**FANCI, FA complementation group I in Sus scrofa**

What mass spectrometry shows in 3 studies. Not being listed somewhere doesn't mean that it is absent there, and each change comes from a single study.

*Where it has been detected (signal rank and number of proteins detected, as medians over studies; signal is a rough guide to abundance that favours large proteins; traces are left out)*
granulosa cells  no. 1400 of 3100 (1 study)
cecum  no. 1700 of 3500 (1 study)
pancreatic ductal organoids  no. 3500 of 8300 (1 study)